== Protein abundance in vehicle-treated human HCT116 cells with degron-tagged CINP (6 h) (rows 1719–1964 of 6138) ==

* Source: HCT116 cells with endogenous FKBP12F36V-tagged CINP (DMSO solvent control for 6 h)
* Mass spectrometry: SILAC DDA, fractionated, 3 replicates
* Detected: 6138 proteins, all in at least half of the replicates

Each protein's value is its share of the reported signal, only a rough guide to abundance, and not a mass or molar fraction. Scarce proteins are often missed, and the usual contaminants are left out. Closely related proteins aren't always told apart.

Protein SEC13 homolog (SEC13): 100 ppm; Double-strand-break repair protein rad21 homolog (RAD21): 100 ppm; U3 small nucleolar RNA-associated protein NOL7 (NOL7): 100 ppm; Glutamate--cysteine ligase catalytic subunit (GCLC): 100 ppm; La-related protein 7 (LARP7): 100 ppm; Chromosome transmission fidelity protein 18 homolog (CHTF18): 100 ppm; Serine/threonine-protein phosphatase 2A 56 kDa regulatory subunit delta isoform (PPP2R5D): 100 ppm; Cleavage stimulation factor subunit 2 tau variant (CSTF2T): 100 ppm; Exosome complex component RRP42 (EXOSC7): 100 ppm; Receptor expression-enhancing protein 6 (REEP6): 100 ppm; Ubiquitin-like modifier-activating enzyme 5 (UBA5): 100 ppm; Nuclear pore complex protein Nup50 (NUP50): 99 ppm; Rho GTPase-activating protein 1 (ARHGAP1): 99 ppm; Xaa-Pro dipeptidase (PEPD): 99 ppm; Endoplasmic reticulum transmembrane helix translocase (ATP13A1): 99 ppm; Enhancer of mRNA-decapping protein 3 (EDC3): 99 ppm; U3 small nucleolar ribonucleoprotein protein IMP3 (IMP3): 99 ppm; Structural maintenance of chromosomes protein 4 (SMC4): 99 ppm; Cleavage stimulation factor subunit 3 (CSTF3): 99 ppm; Squalene synthase (FDFT1): 99 ppm; Probable ATP-dependent RNA helicase DHX37 (DHX37): 99 ppm; AP-2 complex subunit alpha-2 (AP2A2): 99 ppm; 2-iminobutanoate/2-iminopropanoate deaminase (RIDA): 99 ppm; Serine/threonine-protein phosphatase 2A catalytic subunit alpha isoform (PPP2CA): 98 ppm; H/ACA ribonucleoprotein complex subunit 3 (NOP10): 98 ppm.
Mechanosensitive cation channel TMEM63B (TMEM63B): 98 ppm; Telomeric repeat-binding factor 2 (TERF2): 98 ppm; Proteasome subunit beta type-4 (PSMB4): 98 ppm; Ataxin-2 (ATXN2): 98 ppm; Isochorismatase domain-containing protein 1 (ISOC1): 98 ppm; Hippocalcin-like protein 1 (HPCAL1/HPCA): 98 ppm; FAST kinase domain-containing protein 2, mitochondrial (FASTKD2): 98 ppm; Protein TFG (TFG): 98 ppm; DNA polymerase delta subunit 4 (POLD4): 97 ppm, detected in 2 of 3; Succinyl-CoA:3-ketoacid coenzyme A transferase 1, mitochondrial (OXCT1): 97 ppm; ATPase WRNIP1 (WRNIP1): 97 ppm; E3 ubiquitin-protein ligase BRE1A (RNF20): 97 ppm; Ubiquitin carboxyl-terminal hydrolase 19 (USP19): 97 ppm; Ribosomal RNA-processing protein 7 homolog A (RRP7A): 97 ppm; Protein lin-7 homolog C (LIN7C): 97 ppm; Secernin-1 (SCRN1): 97 ppm; Mitochondrial disaggregase (CLPB): 97 ppm; Tuftelin-interacting protein 11 (TFIP11): 96 ppm; DNA ligase 3 (LIG3): 96 ppm; Large ribosomal subunit protein uL11m (MRPL11): 96 ppm; Large ribosomal subunit protein mL44 (MRPL44): 96 ppm; 17S U2 SnRNP complex component HTATSF1 (HTATSF1): 96 ppm; Cullin-1 (CUL1): 96 ppm; Golgi resident protein GCP60 (ACBD3): 96 ppm; Ensconsin (MAP7): 96 ppm.
Large ribosomal subunit protein mL50 (MRPL50): 96 ppm; Nucleolar pre-ribosomal-associated protein 1 (URB1): 96 ppm; Torsin-1A-interacting protein 1 (TOR1AIP1): 95 ppm; N(6)-adenosine-methyltransferase catalytic subunit METTL3 (METTL3): 95 ppm; Kinesin-like protein KIFC1 (KIFC1): 95 ppm; Prefoldin subunit 1 (PFDN1): 95 ppm; Centromere/kinetochore protein zw10 homolog (ZW10): 95 ppm; Ras-related protein Rab-21 (RAB21): 95 ppm; Actin-like protein 6A (ACTL6A): 95 ppm; TATA-binding protein-associated factor 172 (BTAF1): 95 ppm; Protein phosphatase 1 regulatory subunit 7 (PPP1R7): 95 ppm; DnaJ homolog subfamily C member 3 (DNAJC3): 95 ppm; Enolase-phosphatase E1 (ENOPH1): 95 ppm; c-Myc-binding protein (MYCBP): 94 ppm; Golgin subfamily A member 3 (GOLGA3): 94 ppm; Activating signal cointegrator 1 complex subunit 3 (ASCC3): 94 ppm; RNA-binding protein 15 (RBM15): 94 ppm; Tetratricopeptide repeat protein 1 (TTC1): 94 ppm; Protein transport protein Sec24C (SEC24C): 94 ppm; Eukaryotic initiation factor 4A-II (EIF4A2): 94 ppm; Cyclin-T1 (CCNT1): 94 ppm; Microtubule-associated protein (MAPT): 94 ppm; Protein transport protein Sec23A (SEC23A): 94 ppm; GRB10-interacting GYF protein 2 (GIGYF2): 93 ppm; Nuclear receptor coactivator 5 (NCOA5): 93 ppm.
Persulfide dioxygenase ETHE1, mitochondrial (ETHE1): 93 ppm; Unconventional myosin-Id (MYO1D): 93 ppm; Dimethyladenosine transferase 2, mitochondrial (TFB2M): 93 ppm; Deubiquitinating protein VCPIP1 (VCPIP1): 93 ppm; Ribosomal protein uL30-like (RPL7L1): 93 ppm; Malignant T-cell-amplified sequence 1 (MCTS1): 93 ppm; Rab3 GTPase-activating protein catalytic subunit (RAB3GAP1): 93 ppm; DnaJ homolog subfamily C member 11 (DNAJC11): 93 ppm; Phosphomannomutase 2 (PMM2): 93 ppm; Protein transport protein sec16 (SEC16A): 93 ppm; Casein kinase I isoform delta (CSNK1D): 93 ppm; Regulator of microtubule dynamics protein 1 (RMDN1): 93 ppm; NADH dehydrogenase [ubiquinone] iron-sulfur protein 8, mitochondrial (NDUFS8): 93 ppm; Elongator complex protein 1 (ELP1): 93 ppm; MOB kinase activator 1A (MOB1A): 93 ppm; Erlin-1 (ERLIN1): 93 ppm; Integrator complex subunit 1 (INTS1): 93 ppm; Small ribosomal subunit protein uS3m (MRPS24): 92 ppm; Very-long-chain 3-oxoacyl-CoA reductase (HSD17B12): 92 ppm; Lipoamide acyltransferase component of branched-chain alpha-keto acid dehydrogenase complex, mitochondrial (DBT): 92 ppm; Stearoyl-CoA desaturase (SCD): 92 ppm, detected in 2 of 3; Pre-mRNA-splicing factor ATP-dependent RNA helicase DHX16 (DHX16): 92 ppm; Glutaredoxin-related protein 5, mitochondrial (GLRX5): 92 ppm; Importin subunit alpha-7 (KPNA6): 92 ppm; Signal peptidase complex subunit 2 (SPCS2): 91 ppm.
Tumor-associated calcium signal transducer 2 (TACSTD2): 91 ppm; AT-rich interactive domain-containing protein 2 (ARID2): 91 ppm; Ubiquitin-conjugating enzyme E2 Q1 (UBE2Q1): 91 ppm; Nuclear inhibitor of protein phosphatase 1 (PPP1R8): 91 ppm; Angio-associated migratory cell protein (AAMP): 91 ppm; NADH dehydrogenase [ubiquinone] flavoprotein 2, mitochondrial (NDUFV2): 91 ppm; Sulfiredoxin-1 (SRXN1): 91 ppm; Translocation protein SEC63 homolog (SEC63): 91 ppm; E3 ubiquitin-protein ligase TRIM47 (TRIM47): 91 ppm; GTPase KRas (KRAS): 91 ppm; Zinc finger CCCH domain-containing protein 15 (ZC3H15): 91 ppm; Ubiquitin carboxyl-terminal hydrolase 9X (USP9X): 90 ppm; Rotatin (RTTN): 90 ppm; Dual E2 ubiquitin-conjugating enzyme/E3 ubiquitin-protein ligase BIRC6 (BIRC6): 90 ppm; Tripeptidyl-peptidase 2 (TPP2): 90 ppm; Proteasome maturation protein (POMP): 90 ppm; Condensin complex subunit 1 (NCAPD2): 90 ppm; Lipoma-preferred partner (LPP): 90 ppm; Serine/threonine-protein phosphatase 2B catalytic subunit beta isoform (PPP3CB): 90 ppm; Metaxin-2 (MTX2): 90 ppm; Abl interactor 1 (ABI1): 90 ppm; Tyrosine-protein phosphatase non-receptor type 23 (PTPN23): 90 ppm; BLOC-2 complex member HPS5 (HPS5): 90 ppm, detected in 2 of 3; Acyl-coenzyme A diphosphatase NUDT19 (NUDT19): 90 ppm; RNA-binding protein FXR2 (FXR2): 90 ppm.
Translation initiation factor eIF2B subunit delta (EIF2B4): 90 ppm; Coiled-coil and C2 domain-containing protein 1A (CC2D1A): 90 ppm; Argininosuccinate lyase (ASL): 89 ppm; Protein CMSS1 (CMSS1): 89 ppm; Heterogeneous nuclear ribonucleoprotein L-like (HNRNPLL): 89 ppm; Protocadherin Fat 1 (FAT1): 89 ppm; U6 snRNA-associated Sm-like protein LSm6 (LSM6): 89 ppm; All-trans-retinol 13,14-reductase (RETSAT): 89 ppm; Small ribosomal subunit protein mS25 (MRPS25): 89 ppm; Wings apart-like protein homolog (WAPL): 89 ppm; Ribosome maturation protein SBDS (SBDS): 89 ppm; H/ACA ribonucleoprotein complex subunit 2 (NHP2): 89 ppm; Aladin (AAAS): 89 ppm; Proline-rich protein PRCC (PRCC): 89 ppm; SH3 domain-binding glutamic acid-rich-like protein 3 (SH3BGRL3): 89 ppm; NADH dehydrogenase [ubiquinone] 1 alpha subcomplex assembly factor 2 (NDUFAF2): 89 ppm; Ubiquitin-like domain-containing CTD phosphatase 1 (UBLCP1): 88 ppm; Striatin (STRN): 88 ppm; Adapter molecule crk (CRK): 88 ppm; Signal transducing adapter molecule 1 (STAM): 88 ppm; Density-regulated protein (DENR): 88 ppm; Mitochondrial import inner membrane translocase subunit Tim8 A (TIMM8A): 88 ppm; YTH domain-containing family protein 3 (YTHDF3): 88 ppm; ATP synthase peripheral stalk subunit F6, mitochondrial (ATP5PF): 88 ppm; Nondiscriminating glutamyl-tRNA synthetase EARS2, mitochondrial (EARS2): 88 ppm.
Large ribosomal subunit protein mL37 (MRPL37): 88 ppm; Cleavage stimulation factor subunit 1 (CSTF1): 88 ppm; Translation initiation factor eIF2B subunit alpha (EIF2B1): 88 ppm; Ubiquitin domain-containing protein UBFD1 (UBFD1): 88 ppm; MAGUK p55 subfamily member 7 (MPP7): 88 ppm; Interferon regulatory factor 2-binding protein 2 (IRF2BP2): 88 ppm; Proteasome subunit beta type-2 (PSMB2): 88 ppm; Catenin alpha-2 (CTNNA2): 88 ppm; rRNA methyltransferase 3, mitochondrial (MRM3): 88 ppm; Elongation factor Ts, mitochondrial (TSFM): 88 ppm; Serine/arginine-rich splicing factor 10 (SRSF10): 88 ppm; NADH dehydrogenase [ubiquinone] 1 alpha subcomplex subunit 13 (NDUFA13): 88 ppm; Acylglycerol kinase, mitochondrial (AGK): 88 ppm; Large ribosomal subunit protein uL4m (MRPL4): 88 ppm; Caveolin-1 (CAV1): 88 ppm; Sideroflexin-4 (SFXN4): 87 ppm; Xaa-Pro aminopeptidase 1 (XPNPEP1): 87 ppm; Active regulator of SIRT1 (RPS19BP1): 87 ppm; Sorting nexin-12 (SNX12): 87 ppm; WW domain-binding protein 11 (WBP11): 87 ppm; Drebrin-like protein (DBNL): 87 ppm; Large ribosomal subunit protein mL43 (MRPL43): 87 ppm; Cofactor required for Sp1 transcriptional activation subunit 6 (A0A1W2PRB8): 87 ppm; Ubiquitin-conjugating enzyme E2 S (UBE2S): 87 ppm; Glypican-1 (GPC1): 87 ppm.
Probable ATP-dependent RNA helicase DDX49 (DDX49): 86 ppm; Sorting nexin-6 (SNX6): 86 ppm; Rho guanine nucleotide exchange factor 7 (ARHGEF7): 86 ppm; ADP-ribosylation factor-like protein 8B (ARL8B): 86 ppm; Peptidyl-prolyl cis-trans isomerase FKBP9 (FKBP9): 86 ppm; Coilin (COIL): 86 ppm; Large ribosomal subunit protein uL13m (MRPL13): 86 ppm; Platelet-activating factor acetylhydrolase IB subunit beta (PAFAH1B1): 86 ppm; E3 ubiquitin-protein ligase TRIM33 (TRIM33): 86 ppm; THUMP domain-containing protein 1 (THUMPD1): 86 ppm; Pyruvate carboxylase, mitochondrial (PC): 86 ppm; m7GpppX diphosphatase (DCPS): 86 ppm; Ubiquitin-associated protein 2 (UBAP2): 86 ppm; Large ribosomal subunit protein uL16m (MRPL16): 86 ppm; Dynein light chain 2, cytoplasmic (DYNLL2): 86 ppm; Receptor-type tyrosine-protein phosphatase F (PTPRF): 86 ppm; HLA class I histocompatibility antigen, B alpha chain (HLA-B): 85 ppm; Sorting nexin-1 (SNX1): 85 ppm; Actin-related protein 2/3 complex subunit 2 (ARPC2): 85 ppm; mRNA-decapping enzyme 1A (DCP1A): 85 ppm; Peptidyl-prolyl cis-trans isomerase-like 4 (PPIL4): 85 ppm; Prostaglandin reductase 1 (PTGR1): 85 ppm; Survival of motor neuron-related-splicing factor 30 (SMNDC1): 85 ppm; Serine/threonine-protein kinase MRCK beta (CDC42BPB): 85 ppm; Scaffold protein ILK (ILK): 85 ppm.
F-box only protein 2 (FBXO2): 85 ppm; RNA helicase aquarius (AQR): 85 ppm; Probable E3 ubiquitin-protein ligase IRF2BPL (IRF2BPL): 85 ppm; Striatin-3 (STRN3): 85 ppm; Large ribosomal subunit protein bL17m (MRPL17): 85 ppm; 5'-3' exonuclease PLD3 (PLD3): 85 ppm; Cleavage and polyadenylation specificity factor subunit 2 (CPSF2): 84 ppm; Protein HTATIP2 (HTATIP2): 84 ppm; RelA-associated inhibitor (PPP1R13L): 84 ppm; Cyclin-dependent kinase 2 (CDK2): 84 ppm; Transmembrane 9 superfamily member 2 (TM9SF2): 84 ppm; Cytospin-B (SPECC1): 84 ppm; CCR4-NOT transcription complex subunit 9 (CNOT9): 84 ppm; Kanadaptin (SLC4A1AP): 84 ppm; Retinol dehydrogenase 14 (RDH14): 84 ppm; Serine hydroxymethyltransferase, cytosolic (SHMT1): 84 ppm; Prolyl 3-hydroxylase OGFOD1 (OGFOD1): 84 ppm; RNA-binding protein 42 (RBM42): 84 ppm; Cytochrome c oxidase assembly factor 7 (COA7): 84 ppm; U3 small nucleolar RNA-associated protein 6 homolog (UTP6): 84 ppm; Centromere protein V (CENPV): 83 ppm; RNA polymerase II subunit A C-terminal domain phosphatase (CTDP1): 83 ppm; Malectin (MLEC): 83 ppm; CD109 antigen (CD109): 83 ppm; Programmed cell death protein 6 (PDCD6): 83 ppm.
Tubulin-specific chaperone E (TBCE): 83 ppm; Microtubule-associated protein 1B (MAP1B): 83 ppm; Ubiquitin carboxyl-terminal hydrolase isozyme L3 (UCHL3): 83 ppm; Regulation of nuclear pre-mRNA domain-containing protein 2 (RPRD2): 83 ppm; Sorcin (SRI): 83 ppm; Translocon-associated protein subunit delta (SSR4): 83 ppm, detected in 2 of 3; Translational activator of cytochrome c oxidase 1 (TACO1): 83 ppm, detected in 2 of 3; Armadillo repeat-containing protein 6 (ARMC6): 82 ppm; Probable ATP-dependent RNA helicase DDX20 (DDX20): 82 ppm; Serine/threonine-protein kinase PRP4 homolog (PRP4K): 82 ppm; Exosome complex component RRP46 (EXOSC5): 82 ppm; Plexin-A3 (PLXNA3): 82 ppm, detected in 2 of 3; F-actin-capping protein subunit alpha-2 (CAPZA2): 82 ppm; U2 small nuclear ribonucleoprotein B'' (SNRPB2): 82 ppm, detected in 2 of 3; Peptidyl-prolyl cis-trans isomerase H (PPIH): 82 ppm; COP9 signalosome complex subunit 7b (COPS7B): 82 ppm, detected in 2 of 3; Delta(14)-sterol reductase LBR (LBR): 82 ppm; Large ribosomal subunit protein bL28m (MRPL28): 82 ppm; DIS3-like exonuclease 2 (DIS3L2): 81 ppm; Surfeit locus protein 6 (SURF6): 81 ppm; Small nuclear ribonucleoprotein F (SNRPF): 81 ppm.